# Schizosaccharomyces pombe SPAC2E1P5.05, Uncharacterized WD repeat-containing protein C2E1P5.05 [Q9P7C0]

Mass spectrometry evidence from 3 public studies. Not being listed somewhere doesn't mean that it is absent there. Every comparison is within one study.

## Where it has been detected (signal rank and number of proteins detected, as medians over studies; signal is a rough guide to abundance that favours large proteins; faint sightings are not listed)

• cultured cells: rank 1200 of 3600 (1 study)

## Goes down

• phosphate-free medium for 4 h vs before starvation [Schizosaccharomyces pombe whole-cell lysates]: 1.4×
• phosphate-free medium for 8 h vs before starvation [Schizosaccharomyces pombe whole-cell lysates]: 1.6×
• phosphate-free medium for 12 h vs before starvation [Schizosaccharomyces pombe whole-cell lysates]: 1.6×
• phosphate-free medium for 24 h vs before starvation [Schizosaccharomyces pombe whole-cell lysates]: 1.4×
• phosphate starvation for 12 h vs phosphate-replete medium [culture medium of Schizosaccharomyces pombe cells grown in defined synthetic medium for 12 h]: 3.1× (n=3)